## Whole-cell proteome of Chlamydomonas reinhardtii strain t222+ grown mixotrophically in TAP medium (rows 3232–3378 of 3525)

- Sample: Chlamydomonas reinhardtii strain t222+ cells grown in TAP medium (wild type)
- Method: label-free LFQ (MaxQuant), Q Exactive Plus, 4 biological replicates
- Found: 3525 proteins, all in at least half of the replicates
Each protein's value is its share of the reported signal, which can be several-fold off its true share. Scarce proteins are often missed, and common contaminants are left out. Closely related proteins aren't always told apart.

| Gene | Description | Amount (ppm) | Found in |
| --- | --- | --- | --- |
| FAP230 | Flagellar Associated Protein 230 | 4.7 | 3/4 |
| CHLRE_17g743597v5 | //unknown protein// | 4.7 | 3/4 |
| CPLD50 | Conserved in the Plant Lineage and Diatoms___(1 of 1) PTHR10072//PTHR10072:SF43 - IRON-SULFUR CLUSTER ASSEMBLY PROTEIN // SUBFAMILY NOT NAMED | 4.7 | 2/4 |
| CHLRE_03g185300v5 | Galactokinase___(1 of 1) 2.7.1.46 - L-arabinokinase | 4.7 | 3/4 |
| ABI3 | ABI3/VP1 family transcription factor___(1 of 2) PTHR31140:SF1 - B3 DOMAIN-CONTAINING TRANSCRIPTION FACTOR ABI3 | 4.7 | 3/4 |
| PHR1 | CPD photolyase, class II___(1 of 3) K01669 - deoxyribodipyrimidine photo-lyase | 4.7 | 3/4 |
| CHLRE_12g515150v5 | (1 of 1) K17784 - mitochondrial inner membrane organizing system protein 1 (MINOS1, MOS1) | 4.6 | 2/4 |
| CHLRE_06g252100v5 | (1 of 1) PTHR12389 - ZINC FINGER PROTEIN 294 | 4.6 | 3/4 |
| CHLRE_09g400000v5 | //unknown protein// | 4.6 | 4/4 |
| CHLRE_12g514600v5 | Uncharacterized protein | 4.6 | 3/4 |
| HTA42 | S-adenosyl-L-methionine-dependent methyltransferase___(1 of 1) 2.1.1.244 - Protein N-terminal methyltransferase | 4.6 | 4/4 |
| CHLRE_16g681126v5 | //unknown protein// | 4.5 | 3/4 |
| CHLRE_04g217750v5 | (1 of 1) PTHR16017:SF0 - WD REPEAT-CONTAINING PROTEIN 70 | 4.5 | 4/4 |
| CHLRE_03g158050v5 | Phosphoprotein phosphatase 2C-related___(1 of 2) PTHR12320//PTHR12320:SF7 - PROTEIN PHOSPHATASE 2C // PROTEIN PHOSPHATASE 2C 26-RELATED | 4.5 | 4/4 |
| CHLRE_07g323450v5 | Uncharacterized protein | 4.5 | 4/4 |
| SSA16 | cilia-sensing, structure and/or assembly___(1 of 1) K08292 - elongation factor 2 kinase (EEF2K) | 4.5 | 4/4 |
| TOG1 | Microtubule associated protein___(1 of 1) K16803 - cytoskeleton-associated protein 5 (CKAP5, XMAP215) | 4.5 | 4/4 |
| CHLRE_02g081550v5 | (1 of 1) K18532 - adenylate kinase (AK6, FAP7) | 4.5 | 2/4 |
| ELG24 | Exostosin-like glycosyltransferase 24___(1 of 33) 2.4.2.41 - Xylogalacturonan beta-1,3-xylosyltransferase / Xylogalacturonan xylosyltransferase | 4.5 | 4/4 |
| CHLRE_03g199550v5 | (1 of 4) PF00035 - Double-stranded RNA binding motif (dsrm) | 4.5 | 4/4 |
| CHLRE_16g679150v5 | (1 of 1) 3.5.4.32 - 8-oxoguanine deaminase | 4.5 | 3/4 |
| CHLRE_17g708100v5 | Similar to Hypoxanthine-Guanine___(1 of 3) 2.4.2.8 - Hypoxanthine phosphoribosyltransferase / Transphosphoribosidase | 4.5 | 4/4 |
| CHLRE_03g183300v5 | (1 of 4) 2.7.9.5 - Phosphoglucan, water dikinase | 4.5 | 2/4 |
| MSRA5 | Peptide methionine-S-sulfoxide reductase___(1 of 2) PTHR10173//PTHR10173:SF34 - METHIONINE SULFOXIDE REDUCTASE // SUBFAMILY NOT NAMED | 4.5 | 4/4 |
| CHLRE_08g379450v5 | (1 of 1) K01190 - beta-galactosidase (lacZ) | 4.4 | 4/4 |
| PHC38 | Pherophorin-chlamydomonas homolog 38___(1 of 70) PF12499 - Pherophorin (DUF3707) | 4.4 | 2/4 |
| VTI1 | Endosomal Qb-SNARE, Vti1-family (Qb.III.b)___(1 of 1) K08493 - vesicle transport through interaction with t-SNAREs 1 (VTI1) | 4.4 | 4/4 |
| MRP4 | ABC transporter, multidrug resistance associated protein___(1 of 3) PTHR24223//PTHR24223:SF252 - FAMILY NOT NAMED // PROTEIN MRP-2 | 4.4 | 3/4 |
| HLM9 | Histone-lysine N-methyltransferase___(1 of 1) PTHR13950 - RABCONNECTIN-RELATED | 4.3 | 4/4 |
| CHLRE_03g165300v5 | (1 of 1) PF13350 - Tyrosine phosphatase family (Y_phosphatase3) | 4.3 | 3/4 |
| CLPT3 | ATP-dependent Clp protease ATP-binding subunit CLPT3, chloroplastic | 4.3 | 3/4 |
| FAP235 | Flagellar Associated Protein 235___(1 of 3) PF03703 - Bacterial PH domain (bPH_2) | 4.3 | 2/4 |
| CHLRE_08g375650v5 | (1 of 1) PTHR22904//PTHR22904:SF389 - TPR REPEAT CONTAINING PROTEIN // DNA POLYMERASE INTERACTING TPR CONTAINING PROTEIN OF 47KD | 4.3 | 2/4 |
| CHLRE_12g506050v5 | (1 of 1) K14408 - cleavage stimulation factor subunit 3 (CSTF3, RNA14) | 4.3 | 4/4 |
| CHLRE_06g307250v5 | (1 of 1) PTHR18937//PTHR18937:SF240 - STRUCTURAL MAINTENANCE OF CHROMOSOMES SMC FAMILY MEMBER // SUBFAMILY NOT NAMED | 4.3 | 4/4 |
| CHLRE_11g482483v5 | (1 of 1) K12599 - antiviral helicase SKI2 (SKI2, SKIV2L) | 4.3 | 3/4 |
| CHLRE_12g527600v5 | (1 of 1) K12865 - polyglutamine-binding protein 1 (PQBP1, NPW38) | 4.3 | 3/4 |
| HLM2 | Histone-lysine N-methyltransferase___(1 of 1) PF12931 - Sec23-binding domain of Sec16 (Sec16_C) | 4.2 | 3/4 |
| CHLRE_06g268700v5 | (1 of 1) PTHR18937//PTHR18937:SF224 - STRUCTURAL MAINTENANCE OF CHROMOSOMES SMC FAMILY MEMBER // SUBFAMILY NOT NAMED | 4.2 | 2/4 |
| CHLRE_09g391100v5 | //unknown protein// | 4.2 | 3/4 |
| SSA17 | cilia-sensing, structure and/or assembly___(1 of 1) K16462 - centrosomal protein CEP164 (CEP164) | 4.2 | 3/4 |
| CHLRE_09g396735v5 | (1 of 1) PTHR18895//PTHR18895:SF3 - METHYLTRANSFERASE // METHYLTRANSFERASE-LIKE PROTEIN 20 | 4.2 | 3/4 |
| CHLRE_07g340850v5 | Uncharacterized protein | 4.2 | 4/4 |
| ARP4 | Actin-related protein, putative SWR-C component___(1 of 1) PTHR11937:SF199 - BRAHMA ASSOCIATED PROTEIN 55KD | 4.2 | 2/4 |
| CHLRE_17g736900v5 | //unknown protein// | 4.1 | 2/4 |
| NDA6 | Type-II NADH dehydrogenase___(1 of 5) 1.6.5.9 - NADH:ubiquinone reductase (non-electrogenic) / Ubiquinone reductase | 4.1 | 3/4 |
| CHLRE_13g575300v5 | (1 of 1) K08876 - SCY1-like protein 1 (SCYL1) | 4.1 | 3/4 |
| CHLRE_07g313164v5 | (1 of 2) K16296 - serine carboxypeptidase-like clade I | 4.1 | 2/4 |
| CHLRE_17g697050v5 | (1 of 4) PF13911 - AhpC/TSA antioxidant enzyme (AhpC-TSA_2) | 4.1 | 3/4 |
| CHLRE_06g291550v5 | //unknown protein// | 4.1 | 2/4 |
| VAMP72 | R-SNARE, VAMP72-family___(1 of 1) PTHR21136//PTHR21136:SF73 - SNARE PROTEINS // SUBFAMILY NOT NAMED | 4 | 3/4 |
| CHLRE_16g662852v5 | (1 of 2) PTHR19846 - WD40 REPEAT PROTEIN | 4 | 3/4 |
| Cre09.g394880.t1.1 | (1 of 1) K16810 - TBCC domain-containing protein 1 (TBCCD1) | 4 | 3/4 |
| CHLRE_11g467576v5 | (1 of 1) PTHR33403:SF5 - PROTEIN SPIRAL1-LIKE 2-RELATED | 4 | 2/4 |
| CHLRE_11g467524v5 | (1 of 1) 3.6.1.45 - UDP-sugar diphosphatase / UDP-sugar pyrophosphatase | 4 | 2/4 |
| NCL11 | OctotricoPeptide Repeat Protein___(1 of 85) PTHR21228 - FAST LEU-RICH DOMAIN-CONTAINING | 4 | 4/4 |
| MAN1 | alpha-1,2-mannosidase I___(1 of 1) K01230 - mannosyl-oligosaccharide alpha-1,2-mannosidase (MAN1) | 4 | 2/4 |
| CHLRE_24g755447v5 | (1 of 1) K12863 - protein CWC15 (CWC15) | 4 | 3/4 |
| RAD50 | DNA repair protein___(1 of 1) K10866 - DNA repair protein RAD50 (RAD50) | 4 | 3/4 |
| CHLRE_12g521050v5 | //unknown protein// | 4 | 3/4 |
| CHLRE_08g385450v5 | (1 of 1) PTHR22769//PTHR22769:SF42 - MUTT/NUDIX HYDROLASE // SUBFAMILY NOT NAMED | 4 | 3/4 |
| MGT1 | Putative Magnesium transporter___(1 of 1) KOG3918 - Predicted membrane protein | 4 | 2/4 |
| CHLRE_01g032750v5 | //unknown protein// | 3.9 | 2/4 |
| Cre13.g592500.t1.1 | (1 of 1) K00953 - FAD synthetase (FLAD1) | 3.9 | 3/4 |
| CHLRE_05g241100v5 | Uncharacterized protein | 3.9 | 2/4 |
| CHLRE_16g686650v5 | (1 of 1) PTHR31057//PTHR31057:SF0 - FAMILY NOT NAMED // E3 UFM1-PROTEIN LIGASE 1 | 3.9 | 3/4 |
| COPZ2 | Zeta2 subunit of COP-I complex___(1 of 1) PTHR11043:SF1 - F9L1.32 PROTEIN | 3.9 | 2/4 |
| CHLRE_06g251350v5 | (1 of 1) K14829 - pre-rRNA-processing protein IPI3 (IPI3) | 3.8 | 3/4 |
| ETF1 | Electron transfer flavoprotein alpha subunit___(1 of 1) 1.3.1.95 - Acryloyl-CoA reductase (NADH) | 3.8 | 2/4 |
| CSK5 | Casein kinase II-related Ser/Thr kinase___(1 of 3) K03097 - casein kinase II subunit alpha (CSNK2A) | 3.8 | 2/4 |
| DRC6 | Dynein regulatory complex subunit 6 | 3.8 | 2/4 |
| CHLRE_17g720500v5 | (1 of 9) PTHR23084 - PHOSPHATIDYLINOSITOL-4-PHOSPHATE 5-KINASE RELATED | 3.8 | 3/4 |
| FKB17-1 | Peptidyl-prolyl cis-trans isomerase, FKBP-type___(1 of 2) PTHR10516:SF308 - PEPTIDYL-PROLYL CIS-TRANS ISOMERASE FKBP17-2, CHLOROPLASTIC-RELATED | 3.8 | 2/4 |
| MAPKKK7 | Mitogen-Activated Protein Kinase Kinase Kinase___(1 of 46) PTHR23257//PTHR23257:SF394 - SERINE-THREONINE PROTEIN KINASE // SUBFAMILY NOT NAMED | 3.8 | 2/4 |
| FAP210 | Flagellar Associated Protein 210___(1 of 1) PTHR28663//PTHR28663:SF1 - FAMILY NOT NAMED // COILED-COIL DOMAIN-CONTAINING PROTEIN 173 | 3.8 | 2/4 |
| CHLRE_02g084600v5 | //unknown protein// | 3.8 | 3/4 |
| CHLRE_09g400812v5 | (1 of 2) PF12325 - TATA element modulatory factor 1 TATA binding (TMF_TATA_bd) | 3.8 | 4/4 |
| CHLRE_09g400960v5 | (1 of 3) PTHR20961:SF0 - EGF DOMAIN-SPECIFIC O-LINKED N-ACETYLGLUCOSAMINE TRANSFERASE | 3.8 | 4/4 |
| CHLRE_02g090400v5 | //unknown protein// | 3.7 | 3/4 |
| SOUL2 | SOUL heme-binding protein___(1 of 9) PTHR11220 - HEME-BINDING PROTEIN-RELATED | 3.7 | 2/4 |
| CHLRE_02g113050v5 | (1 of 2) PTHR23344:SF28 - GLYCEROPHOSPHODIESTER PHOSPHODIESTERASE 1 | 3.7 | 4/4 |
| MOT7 | motile cilia related | 3.7 | 3/4 |
| CHLRE_16g659050v5 | (1 of 1) 2.2.1.9 - 2-succinyl-5-enolpyruvyl-6-hydroxy-3-cyclohexene-1-carboxylic-acid synthase / SEPHCHC synthase | 3.7 | 3/4 |
| CHLRE_03g194300v5 | (1 of 1) K18163 - NADH dehydrogenase [ubiquinone] 1 alpha subcomplex assembly factor 6 (NDUFAF6) | 3.7 | 3/4 |
| CHLRE_07g314550v5 | tRNA (guanine-N7)-methyltransferase___(1 of 1) PTHR23417:SF16 - TRNA (GUANINE-N(7)-)-METHYLTRANSFERASE | 3.7 | 4/4 |
| CHLRE_16g648000v5 | //unknown protein// | 3.7 | 3/4 |
| CGL126 | protein tyrosine kinase___(1 of 1) K08851 - TP53 regulating kinase and related kinases | 3.7 | 4/4 |
| SCO1 | Cytochrome c oxidase assembly factor, SCO1/SenC___(1 of 1) K07152 - protein SCO1/2 (SCO1_2) | 3.6 | 2/4 |
| CHLRE_03g205750v5 | (1 of 2) K18272 - protein XRP2 (RP2) | 3.6 | 2/4 |
| CHLRE_03g171600v5 | Exopolyphosphatase___(1 of 2) K03787 - 5-nucleotidase (surE) | 3.6 | 3/4 |
| CHLRE_09g408600v5 | (1 of 1) 1.13.11.29 - Stizolobate synthase | 3.6 | 2/4 |
| MCP20 | Mitochondrial substrate carrier protein___(1 of 1) K15118 - solute carrier family 25, member 38 (SLC25A38) | 3.6 | 3/4 |
| CHLRE_06g278103v5 | (1 of 4) 1.14.17.1 - Dopamine beta-monooxygenase / Dopamine beta-hydroxylase | 3.6 | 2/4 |
| SIR3 | Sulfite reductase___(1 of 1) 1.8.1.2 - Assimilatory sulfite reductase (NADPH) / Sulfite reductase (NADPH) | 3.6 | 2/4 |
| CHLRE_16g695300v5 | (1 of 1) K12878 - THO complex subunit 1 (THOC1) | 3.6 | 2/4 |
| Cre02.g079200.t1.2 | (1 of 1) PTHR11064//PTHR11064:SF45 - CCAAT-BINDING TRANSCRIPTION FACTOR-RELATED // SUBFAMILY NOT NAMED | 3.6 | 3/4 |
| CGL142 | Conserved in the Green Lineage | 3.5 | 3/4 |
| CHLRE_12g495800v5 | (1 of 36) PTHR18937 - STRUCTURAL MAINTENANCE OF CHROMOSOMES SMC FAMILY MEMBER | 3.5 | 2/4 |
| CHLRE_12g510550v5 | (1 of 2) PTHR12197//PTHR12197:SF145 - SET AND MYND DOMAIN CONTAINING // SET DOMAIN-CONTAINING PROTEIN | 3.5 | 3/4 |
| VPS18 | Subunit of the VPS-C complex___(1 of 1) PTHR23323:SF26 - VACUOLAR PROTEIN SORTING-ASSOCIATED PROTEIN 18 HOMOLOG | 3.5 | 3/4 |
| CHLRE_09g403145v5 | //unknown protein// | 3.5 | 2/4 |
| GOX4 | Glyoxal oxidase 4___(1 of 20) PTHR32208:SF21 - F10A5.18 | 3.5 | 2/4 |
| CDKC1 | Cyclin dependent kinase___(1 of 1) K08819 - cyclin-dependent kinase 12/13 | 3.5 | 2/4 |
| UMM6 | UbiE/COQ5 methyltransferase family protein___(1 of 2) PTHR10108//PTHR10108:SF830 - METHYLTRANSFERASE // SUBFAMILY NOT NAMED | 3.5 | 3/4 |
| CHLRE_11g468400v5 | (1 of 5) PF07466 - Protein of unknown function (DUF1517) (DUF1517) | 3.5 | 2/4 |
| CHLRE_08g370250v5 | (1 of 1) PTHR12897 - COLON CANCER-ASSOCIATED PROTEIN MIC1 | 3.5 | 3/4 |
| TGL9 | Triacylglycerol lipase___(1 of 2) PTHR12406//PTHR12406:SF7 - CALCIUM-INDEPENDENT PHOSPHOLIPASE A2 IPLA2 -RELATED // BRUMMER, ISOFORM B-RELATED | 3.5 | 4/4 |
| OPR10 | OctotricoPeptide Repeat Protein___(1 of 85) PTHR21228 - FAST LEU-RICH DOMAIN-CONTAINING | 3.5 | 2/4 |
| PFH17 | Prolyl 4-hydroxylase 17___(1 of 2) PTHR10869//PTHR10869:SF79 - PROLYL 4-HYDROXYLASE ALPHA SUBUNIT // SUBFAMILY NOT NAMED | 3.4 | 4/4 |
| CHI2 | Chitinase-like hydrolase___(1 of 1) K17525 - chitinase domain-containing protein 1 (CHID1) | 3.4 | 2/4 |
| CHLRE_16g672397v5 | (1 of 1) KOG0697 - Protein phosphatase 1B (formerly 2C) | 3.4 | 2/4 |
| FPG2 | Putative folylpolyglutamate synthase___(1 of 1) K01930 - folylpolyglutamate synthase (FPGS) | 3.4 | 3/4 |
| CHLRE_01g011750v5 | (1 of 1) PTHR31353//PTHR31353:SF1 - FAMILY NOT NAMED // PROTEIN TAG-322 | 3.4 | 4/4 |
| CHLRE_09g386744v5 | //unknown protein// | 3.4 | 4/4 |
| CHLRE_06g291250v5 | (1 of 3) PF03909 - BSD domain (BSD) | 3.4 | 3/4 |
| DOI1 | outer arm dynein interacting protein___(1 of 12) KOG0266 - WD40 repeat-containing protein | 3.4 | 3/4 |
| CHLRE_09g399104v5 | //unknown protein// | 3.4 | 4/4 |
| FKB15-4 | Peptidyl-prolyl cis-trans isomerase, FKBP-type___(1 of 3) K09569 - FK506-binding protein 2 | 3.3 | 2/4 |
| FAP26 | Ankyrin Repeat Flagellar Associated Protein 26___(1 of 34) PTHR24198 - ANKYRIN REPEAT AND PROTEIN KINASE DOMAIN-CONTAINING PROTEIN | 3.3 | 4/4 |
| MAPKKK13 | Mitogen-Activated Protein Kinase Kinase Kinase___(1 of 1) K04419 - mitogen-activated protein kinase kinase kinase 11 (MAP3K11, MLK3) | 3.3 | 2/4 |
| THY28 | Thymocyte nuclear protein 1 | 3.3 | 4/4 |
| MOT45 | Dynein assembly factor___(1 of 3) PF08190 - pre-RNA processing PIH1/Nop17 (PIH1) | 3.3 | 2/4 |
| CHLRE_11g467725v5 | //unknown protein// | 3.3 | 2/4 |
| CHLRE_05g241350v5 | (1 of 1) 3.6.3.36 - Taurine-transporting ATPase | 3.2 | 2/4 |
| SEC22 | Qb-SNARE protein, Sec20-family___(1 of 1) K08517 - vesicle transport protein SEC22 (SEC22) | 3.2 | 2/4 |
| KAT1 | Katanin catalytic subunit, 60 kDa___(1 of 2) PTHR23074//PTHR23074:SF19 - AAA ATPASE // KATANIN P60 ATPASE-CONTAINING SUBUNIT A1 | 3.2 | 2/4 |
| CHLRE_01g012500v5 | Similar to Prenylated Rab Acceptor Protein___(1 of 1) PTHR19317 - PRENYLATED RAB ACCEPTOR 1-RELATED | 3.2 | 4/4 |
| CHLRE_09g401700v5 | (1 of 60) PF13414 - TPR repeat (TPR_11) | 3.2 | 2/4 |
| CHLRE_08g372850v5 | (1 of 1) PTHR10876:SF0 - ZINC FINGER PROTEIN ZPR1 | 3.2 | 3/4 |
| FAP65 | Flagellar Associated Protein 65___(1 of 2) PTHR10270//PTHR10270:SF161 - SOX TRANSCRIPTION FACTOR // NUCLEAR CONTROL OF ATPASE PROTEIN 2 | 3.2 | 2/4 |
| CHLRE_16g684250v5 | //unknown protein// | 3.2 | 3/4 |
| CHLRE_02g083050v5 | (1 of 19) PTHR24188 - ANKYRIN REPEAT PROTEIN | 3.2 | 2/4 |
| CHLRE_08g380151v5 | (1 of 1) PF00628//PF15613//PF15614 - PHD-finger (PHD) // WSTF, HB1, Itc1p, MBD9 motif 2 (WHIM2) // WSTF, HB1, Itc1p, MBD9 motif 3 (WHIM3) | 3.1 | 4/4 |
| BPL1 |  | 3.1 | 2/4 |
| CHLRE_09g400997v5 | //unknown protein// | 3.1 | 2/4 |
| CPLD2 | conserved expressed protein with hydrolase motif___(1 of 2) PTHR18901//PTHR18901:SF9 - 2-DEOXYGLUCOSE-6-PHOSPHATE PHOSPHATASE 2 // SUBFAMILY NOT NAMED | 3.1 | 2/4 |
| CHLRE_02g110450v5 | Proteasome-interacting thioredoxin___(1 of 2) PTHR12175 - AD039 HT014 THIOREDOXIN FAMILY TRP26 | 3.1 | 2/4 |
| CHLRE_15g634600v5 | Uncharacterized protein | 3.1 | 2/4 |
| CHLRE_02g113950v5 | //unknown protein// | 3.1 | 2/4 |
| CHLRE_03g187000v5 | (1 of 1) PF12329 - TATA element modulatory factor 1 DNA binding (TMF_DNA_bd) | 3 | 2/4 |
| CHLRE_16g670850v5 | (1 of 1) PTHR22975//PTHR22975:SF2 - UBIQUITIN SPECIFIC PROTEINASE // ECHINUS SPLICE FORM 3 | 3 | 2/4 |
| CHLRE_03g165750v5 | (1 of 1) K03018 - DNA-directed RNA polymerase III subunit RPC1 (RPC1, POLR3A) | 3 | 3/4 |
| CHLRE_17g722250v5 | Uncharacterized protein | 3 | 2/4 |
| CHLRE_06g278161v5 | (1 of 37) 3.4.24.38 - Gametolysin / Lysin | 3 | 2/4 |
| CHLRE_16g664050v5 | (1 of 1) PF02893//PF16016 - GRAM domain (GRAM) // Domain of unknown function (DUF4782) (DUF4782) | 3 | 4/4 |
| CHLRE_16g689535v5 | (1 of 2) PTHR12506 - PROTEIN PHOSPHATASE RELATED | 3 | 3/4 |
| CHLRE_06g284650v5 | Tyrosine specific protein phosphatases domain-containing protein | 3 | 2/4 |